## Homo sapiens UDP-glucuronosyltransferase 1A1 (UGT1A1)

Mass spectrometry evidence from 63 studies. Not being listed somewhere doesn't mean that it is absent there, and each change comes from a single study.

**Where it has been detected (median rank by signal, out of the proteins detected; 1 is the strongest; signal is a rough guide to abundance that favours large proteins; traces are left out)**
  patient-derived tumoroids  #550 of 6600 (1 study)
  hepatocyte spheroids  #410 of 3200 (3 studies, 150 to 480)
  Huh1 cells  #640 of 5900 (2 studies, 400 to 880)
  liver  #570 of 4700 (21 studies, middle half 510 to 820)
  hepatocytes  #510 of 3500 (7 studies, 140 to 1200)
  primary hepatocytes  #610 of 4900 (3 studies, 270 to 920)
  HCCLM3 cells  #850 of 5800 (1 study)
  jejunal enterocytes  #1100 of 6200 (1 study)
  HepaRG cells  #700 of 2200 (3 studies, 330 to 770)
  liver spheroids  #1100 of 3700 (2 studies, 550 to 1600)
  jejunal mucosa  #1400 of 6400 (1 study)
  LS174T cells  #1400 of 4700 (2 studies, 1100 to 1800)
  LS180 cells  #2400 of 11000 (1 study)
  breast  #2000 of 7300 (1 study)
  enteroids  #2000 of 6300 (1 study)
  intestinal epithelial cell monolayers  #1900 of 5500 (1 study)
  SW1463 cells  #2500 of 8600 (1 study)
  intestinal organoid monolayers (Homo sapiens with microbial community)  #2100 of 6300 (1 study)
  metastatic pancreatic ductal adenocarcinoma tumor  #2300 of 7000 (1 study)
  hepatic stellate cells  #2400 of 6400 (1 study)
  Calu-3 cells  #2600 of 7400 (1 study)
  colon organoids  #2700 of 6800 (1 study)
  MKN45 cells  #1600 of 2400 (1 study)
  Calu-3 cells (Homo sapiens with Severe acute respiratory syndrome coronavirus 2)  #2900 of 7400 (1 study)
  ileum  #2100 of 3500 (1 study)
  bile duct  #2800 of 4600 (1 study)
  pancreatic duct-like organoids  #2600 of 3900 (1 study)
  jejunal enteroids  #3600 of 6700 (1 study)
  KM12 cells  #3800 of 6700 (1 study)
  Huh7 cells  #4200 of 7400 (1 study)
  Caco-2 cells (Homo sapiens with Severe acute respiratory syndrome coronavirus 2)  #4200 of 7400 (1 study)
  Caco-2 cells  #4200 of 7400 (1 study)
  liver metastasis  #4200 of 7000 (1 study)
  PC-3 cells  #5700 of 9000 (1 study)

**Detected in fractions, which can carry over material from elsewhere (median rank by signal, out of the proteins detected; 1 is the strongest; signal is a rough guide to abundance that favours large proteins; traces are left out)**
  liver, microsomes  #260 of 3800 (1 study)
  liver, low-speed pellet  #440 of 3600 (1 study)
  liver, RIPA-soluble fraction  #530 of 2200 (1 study)

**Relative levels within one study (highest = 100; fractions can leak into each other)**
  HuH-1 cells 100, PLC/PRF/5 cells 1

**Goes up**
  human Calu-3 lung adenocarcinoma cells; alpha variant SARS-CoV-2 (7 days) vs not infected: 1.4-fold (n=3)
  human jejunal enteroids derived from adult stem cells; basal-out suspension culture vs Matrigel culture, both in differentiation medium for 6 days: 9.7-fold (n=4)
  human jejunal enteroids derived from adult stem cells; apical-out suspension culture vs Matrigel culture, both in differentiation medium for 6 days: 9.3-fold (n=4)
  fresh-frozen tumour tissue from patients with liver or bile duct cancers; hepatocellular carcinoma vs intrahepatic cholangiocarcinoma on normal liver: 51-fold (n=6)

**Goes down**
  surgically resected breast tissue from patients with triple-negative breast cancer; triple-negative breast tumor vs matched adjacent non-tumor tissue: 1.9-fold (n=9)
  human Hep3B hepatoma cells with endogenous PNPLA3 (HiBiT-tagged); PNPLA3-I148M vs wild-type PNPLA3, both treated with oleic acid for 16 h: 1.4-fold (n=8)
  human Huh7.5 hepatoma cells transduced with lentivirus; Zika virus infection vs mock, in empty-vector control cells: quantified only in control mock (n=4)
  liver tissue from patients with hepatocellular carcinoma; hepatocellular carcinoma tumor vs adjacent non-tumor tissue: 4.3-fold (n=124)
  liver tissue of hepatocellular carcinoma patients; hepatocellular carcinoma tumor vs matched adjacent non-tumor tissue: 2.6-fold (n=8)
  formalin-fixed paraffin-embedded liver tissue from patients with hepatocellular carcinoma; lymphocyte-rich hepatocellular carcinoma vs adjacent normal tissue: 2.9-fold (n=13)

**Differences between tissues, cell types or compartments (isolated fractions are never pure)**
  Homo sapiens; hepatic stellate cells vs hepatocytes: 59-fold lower (n=3)
  Homo sapiens; ductal organoids vs exocrine tissue: quantified only in Ductal organoids (n=2)